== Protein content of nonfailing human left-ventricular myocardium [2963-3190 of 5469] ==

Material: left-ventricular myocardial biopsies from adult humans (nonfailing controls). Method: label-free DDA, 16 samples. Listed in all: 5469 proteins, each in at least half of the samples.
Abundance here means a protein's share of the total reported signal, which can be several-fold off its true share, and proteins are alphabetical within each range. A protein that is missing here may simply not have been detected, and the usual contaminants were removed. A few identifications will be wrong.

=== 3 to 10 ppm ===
gene_name	accession	name
ABHD14B	Q96IU4	Putative protein-lysine deacylase ABHD14B
ADAMTSL3	P82987	ADAMTS-like protein 3
ADGRB1	O14514	Adhesion G protein-coupled receptor B1
AGO3	Q9H9G7	Protein argonaute-3
ALG5	Q9Y673	Dolichyl-phosphate beta-glucosyltransferase
ANGPT4	Q9Y264	Angiopoietin-4
ANKFY1	Q9P2R3	Rabankyrin-5
ANO6	Q4KMQ2	Anoctamin-6
APIP	Q96GX9	Methylthioribulose-1-phosphate dehydratase
ARAF	P10398	Serine/threonine-protein kinase A-Raf
ARHGAP24	Q8N264	Rho GTPase-activating protein 24
ARHGEF12	Q9NZN5	Rho guanine nucleotide exchange factor 12
ATG4C	Q96DT6	Cysteine protease ATG4C
ATP13A1	Q9HD20	Endoplasmic reticulum transmembrane helix translocase
ATP6V0A1	Q93050	V-type proton ATPase 116 kDa subunit a 1
ATP6V1C1	P21283	V-type proton ATPase subunit C 1
ATP6V1D	Q9Y5K8	V-type proton ATPase subunit D
AUP1	Q9Y679	Lipid droplet-regulating VLDL assembly factor AUP1
BCAP29	Q9UHQ4	B-cell receptor-associated protein 29
BCL2	P10415	Apoptosis regulator Bcl-2
BLTP1	Q2LD37	Bridge-like lipid transfer protein family member 1
BTD	P43251	Biotinidase
C4BPA	P04003	C4b-binding protein alpha chain
C8A	P07357	Complement component C8 alpha chain
CACNB2	Q08289	Voltage-dependent L-type calcium channel subunit beta-2
CAPN7	Q9Y6W3	Calpain-7
CC2D1A	Q6P1N0	Coiled-coil and C2 domain-containing protein 1A
CD151	P48509	CD151 antigen
CD44	P16070	CD44 antigen
CD58	P19256	Lymphocyte function-associated antigen 3
CDC42EP1	Q00587	Cdc42 effector protein 1
CDK5	Q00535	Cyclin-dependent kinase 5
CHPT1	F8W1B3	Cholinephosphotransferase 1
CIAPIN1	Q6FI81	Anamorsin
CLEC3B	P05452	Tetranectin
CLINT1	Q14677	Clathrin interactor 1
COBL	O75128	Protein cordon-bleu
COX11	Q9Y6N1	Cytochrome c oxidase assembly protein COX11, mitochondrial
CPQ	Q9Y646	Carboxypeptidase Q
CROT	Q9UKG9	Peroxisomal carnitine O-octanoyltransferase
CTSH	P09668	Pro-cathepsin H
CYP51A1	Q16850	Lanosterol 14-alpha demethylase
CYTH3	O43739	Cytohesin-3
DDX28	Q9NUL7	Probable ATP-dependent RNA helicase DDX28
DGUOK	Q16854	Deoxyguanosine kinase, mitochondrial
DHX32	Q7L7V1	Putative pre-mRNA-splicing factor ATP-dependent RNA helicase DHX32
DIP2C	Q9Y2E4	Disco-interacting protein 2 homolog C
DMGDH	Q9UI17	Dimethylglycine dehydrogenase, mitochondrial
DNAJB1	P25685	DnaJ homolog subfamily B member 1
DNAJC10	Q8IXB1	DnaJ homolog subfamily C member 10
DPYSL4	O14531	Dihydropyrimidinase-related protein 4
EIF2AK4	Q9P2K8	eIF-2-alpha kinase GCN2
ENSA	O43768	Alpha-endosulfine
ESAM	Q96AP7	Endothelial cell-selective adhesion molecule
EXOC7	Q9UPT5	Exocyst complex component 7
EXOC8	Q8IYI6	Exocyst complex component 8
FARP2	O94887	FERM, ARHGEF and pleckstrin domain-containing protein 2
FCGBP	Q9Y6R7	IgGFc-binding protein
FHIT	P49789	Bis(5'-adenosyl)-triphosphatase
FIG4	Q92562	Polyphosphoinositide phosphatase
FMNL3	Q8IVF7	Formin-like protein 3
FOCAD	Q5VW36	Focadhesin
FSD2	A1L4K1	Fibronectin type III and SPRY domain-containing protein 2
FSTL1	Q12841	Follistatin-related protein 1
FUBP3	Q96I24	Far upstream element-binding protein 3
G3BP2	Q9UN86	Ras GTPase-activating protein-binding protein 2
GGH	Q92820	Gamma-glutamyl hydrolase
GIGYF2	Q6Y7W6	GRB10-interacting GYF protein 2
GIT2	Q14161	ARF GTPase-activating protein GIT2
GPX8	Q8TED1	Probable glutathione peroxidase 8
GRAMD2B	Q96HH9	GRAM domain-containing protein 2B
GSPT1	P15170	Eukaryotic peptide chain release factor GTP-binding subunit ERF3A
GSTM1	P09488	Glutathione S-transferase Mu 1
GTF2I	P78347	General transcription factor II-I
GTPBP10	A4D1E9	GTP-binding protein 10
HACD2	Q6Y1H2	Very-long-chain (3R)-3-hydroxyacyl-CoA dehydratase 2
hCG_2043426	F6QDS0	RNA helicase
HDDC2	Q7Z4H3	5'-deoxynucleotidase HDDC2
HEMK2	Q9Y5N5	Methyltransferase HEMK2
HERC4	Q5GLZ8	Probable E3 ubiquitin-protein ligase HERC4
HGS	O14964	Hepatocyte growth factor-regulated tyrosine kinase substrate
HINT3	Q9NQE9	Adenosine 5'-monophosphoramidase HINT3
HMBS	P08397	Porphobilinogen deaminase
HMGCS2	P54868	Hydroxymethylglutaryl-CoA synthase, mitochondrial
HNRNPUL1	Q9BUJ2	Heterogeneous nuclear ribonucleoprotein U-like protein 1
HSCB	Q8IWL3	Iron-sulfur cluster co-chaperone protein HscB
IER3IP1	Q9Y5U9	Immediate early response 3-interacting protein 1
IGLV3-9	A0A075B6K5	Immunoglobulin lambda variable 3-9
IRGQ	Q8WZA9	Immunity-related GTPase family Q protein
KALRN	O60229	Kalirin
KANK1	Q14678	KN motif and ankyrin repeat domain-containing protein 1
KANK3	Q6NY19	KN motif and ankyrin repeat domain-containing protein 3
KLHL24	Q6TFL4	Kelch-like protein 24
KRT8	P05787	Keratin, type II cytoskeletal 8
L3HYPDH	Q96EM0	Trans-3-hydroxy-L-proline dehydratase
LAMTOR2	Q9Y2Q5	Ragulator complex protein LAMTOR2
LCMT1	Q9UIC8	Leucine carboxyl methyltransferase 1
LETMD1	Q6P1Q0	LETM1 domain-containing protein 1
LGALS8	O00214	Galectin-8
LGMN	Q99538	Legumain
LPCAT4	Q643R3	Lysophospholipid acyltransferase LPCAT4
LRRC8C	Q8TDW0	Volume-regulated anion channel subunit LRRC8C
LYRM7	Q5U5X0	Complex III assembly factor LYRM7
MAPDA	Q6DHV7	N6-Methyl-AMP deaminase
MAPK3	P27361	Mitogen-activated protein kinase 3
MAPKAPK3	Q16644	MAP kinase-activated protein kinase 3
METAP1D	Q6UB28	Methionine aminopeptidase 1D, mitochondrial
MFF	Q9GZY8	Mitochondrial fission factor
MICAL3	Q7RTP6	[F-actin]-monooxygenase MICAL3
MRI1	Q9BV20	Methylthioribose-1-phosphate isomerase
MRM3	Q9HC36	rRNA methyltransferase 3, mitochondrial
MRPL10	Q7Z7H8	Large ribosomal subunit protein uL10m
MRPL11	Q9Y3B7	Large ribosomal subunit protein uL11m
MRPL45	Q9BRJ2	Large ribosomal subunit protein mL45
MRPL50	Q8N5N7	Large ribosomal subunit protein mL50
MRPS21	P82921	Small ribosomal subunit protein bS21m
MTHFR	P42898	Methylenetetrahydrofolate reductase (NADPH)
MTHFS	P49914	5-formyltetrahydrofolate cyclo-ligase
MX1	P20591	Interferon-induced GTP-binding protein Mx1
MYCT1	Q8N699	Myc target protein 1
MYG1	Q9HB07	MYG1 exonuclease
MYO5A	Q9Y4I1	Unconventional myosin-Va
NBEA	Q8NFP9	Neurobeachin
NCLN	Q969V3	BOS complex subunit NCLN
NDC80	O14777	Kinetochore protein NDC80 homolog
NDRG3	Q9UGV2	Protein NDRG3
NFKB1	P19838	Nuclear factor NF-kappa-B p105 subunit
NUP214	P35658	Nuclear pore complex protein Nup214
NUP93	Q8N1F7	Nuclear pore complex protein Nup93
NXN	Q6DKJ4	Nucleoredoxin
OGDHL	Q9ULD0	2-oxoglutarate dehydrogenase-like, mitochondrial
PANX1	Q96RD7	Pannexin-1
PAPLN	O95428	Papilin
PAPOLA	P51003	Poly(A) polymerase alpha
PCYT1A	P49585	Choline-phosphate cytidylyltransferase A
PDAP1	Q13442	28 kDa heat- and acid-stable phosphoprotein
PDGFRB	P09619	Platelet-derived growth factor receptor beta
PECAM1	P16284	Platelet endothelial cell adhesion molecule
PIP4K2B	P78356	Phosphatidylinositol 5-phosphate 4-kinase type-2 beta
PIP5K1B	O14986	Phosphatidylinositol 4-phosphate 5-kinase type-1 beta
PLCL2	Q9UPR0	Inactive phospholipase C-like protein 2
PODN	Q7Z5L7	Podocan
PPCS	Q9HAB8	Phosphopantothenate--cysteine ligase
PPID	Q08752	Peptidyl-prolyl cis-trans isomerase D
PPM1K	Q8N3J5	Protein phosphatase Mn(2+)-dependent 1K
PPME1	Q9Y570	Protein phosphatase methylesterase 1
PPP1R3A	Q16821	Protein phosphatase 1 regulatory subunit 3A
PPP1R8	Q12972	Nuclear inhibitor of protein phosphatase 1
PPP4R3B	Q5MIZ7	Serine/threonine-protein phosphatase 4 regulatory subunit 3B
PREB	Q9HCU5	Guanine nucleotide-exchange factor SEC12
PRPF3	O43395	U4/U6 small nuclear ribonucleoprotein Prp3
PRSS23	O95084	Serine protease 23
PSME3	P61289	Proteasome activator complex subunit 3
PTDSS2	Q9BVG9	Phosphatidylserine synthase 2
PTGES3	Q15185	Prostaglandin E synthase 3
PVR	P15151	Poliovirus receptor
RAB24	Q969Q5	Ras-related protein Rab-24
RAB3A	P20336	Ras-related protein Rab-3A
RAB9A	P51151	Ras-related protein Rab-9A
RABL6	Q3YEC7	Rab-like protein 6
RANBP6	O60518	Ran-binding protein 6
RAP2C	Q9Y3L5	Ras-related protein Rap-2c
RAPH1	C9K0J5	Ras association (RalGDS/AF-6) and pleckstrin homology domains 1
RBM14	Q96PK6	RNA-binding protein 14
RDH11	Q8TC12	Retinol dehydrogenase 11
RFX7	Q2KHR2	DNA-binding protein RFX7
RHOT2	Q8IXI1	Mitochondrial Rho GTPase 2
RIC8A	Q9NPQ8	Chaperone Ric-8A
RNF14	Q9UBS8	E3 ubiquitin-protein ligase RNF14
RPL10	P27635	Large ribosomal subunit protein uL16
RPL28	P46779	Large ribosomal subunit protein eL28
RPL31	P62899	Large ribosomal subunit protein eL31
RPRD1A	Q96P16	Regulation of nuclear pre-mRNA domain-containing protein 1A
SAA2	P0DJI9	Serum amyloid A-2 protein
SAR1B	Q9Y6B6	Small COPII coat GTPase SAR1B
SCRIB	Q14160	Protein scribble homolog
SEC24D	O94855	Protein transport protein Sec24D
SEPTIN5	Q99719	Septin-5
SEPTIN8	Q92599	Septin-8
SERPINA6	P08185	Corticosteroid-binding globulin
SETD9	Q8NE22	SET domain-containing protein 9
SH3BGRL	O75368	Adapter SH3BGRL
SIPA1L1	O43166	Signal-induced proliferation-associated 1-like protein 1
SLC12A7	Q9Y666	Solute carrier family 12 member 7
SLC2A1	P11166	Solute carrier family 2, facilitated glucose transporter member 1
SLC39A14	Q15043	Metal cation symporter ZIP14
SMIM12	Q96EX1	Small integral membrane protein 12
SNAP23	O00161	Synaptosomal-associated protein 23
SNRPD2	P62316	Small nuclear ribonucleoprotein Sm D2
SNX27	Q96L92	Sorting nexin-27
SPAG17	Q6Q759	Sperm-associated antigen 17
SPAG7	O75391	Sperm-associated antigen 7
STAM2	O75886	Signal transducing adapter molecule 2
STXBP1	P61764	Syntaxin-binding protein 1
STXBP5	Q5T5C0	Syntaxin-binding protein 5
TAP1	Q03518	Antigen peptide transporter 1
TAPBP	O15533	Tapasin
TBC1D13	Q9NVG8	TBC1 domain family member 13
THEM4	Q5T1C6	Acyl-coenzyme A thioesterase THEM4
THTPA	Q9BU02	Thiamine-triphosphatase
THUMPD1	Q9NXG2	THUMP domain-containing protein 1
TIMM17B	O60830	Mitochondrial import inner membrane translocase subunit Tim17-B
TMEM222	Q9H0R3	Transmembrane protein 222
TMEM63B	Q5T3F8	Mechanosensitive cation channel TMEM63B
TNPO2	O14787	Transportin-2
TNPO3	Q9Y5L0	Transportin-3
TPPP3	Q9BW30	Tubulin polymerization-promoting protein family member 3
TRAPPC8	Q9Y2L5	Trafficking protein particle complex subunit 8
TRIM27	P14373	Zinc finger protein RFP
TRIO	O75962	Triple functional domain protein
TTI1	O43156	TELO2-interacting protein 1 homolog
TTLL12	Q14166	Tubulin--tyrosine ligase-like protein 12
TUBG1	P23258	Tubulin gamma-1 chain
TUBGCP2	Q9BSJ2	Gamma-tubulin complex component 2
UBA2	Q9UBT2	SUMO-activating enzyme subunit 2
UBAP2L	Q14157	Ubiquitin-associated protein 2-like
UBE2G1	P62253	Ubiquitin-conjugating enzyme E2 G1
UBE2R2	Q712K3	Ubiquitin-conjugating enzyme E2 R2
UBFD1	O14562	Ubiquitin domain-containing protein UBFD1
UBL4A	P11441	Ubiquitin-like protein 4A
USP34	Q70CQ2	Ubiquitin carboxyl-terminal hydrolase 34
USP8	P40818	Ubiquitin carboxyl-terminal hydrolase 8
VAT1L	Q9HCJ6	Synaptic vesicle membrane protein VAT-1 homolog-like
VKORC1L1	Q8N0U8	Vitamin K epoxide reductase complex subunit 1-like protein 1
VPS37B	Q9H9H4	Vacuolar protein sorting-associated protein 37B
WASHC2A	Q641Q2	WASH complex subunit 2A
ZBTB20	Q9HC78	Zinc finger and BTB domain-containing protein 20
ZC3H11A	O75152	Zinc finger CCCH domain-containing protein 11A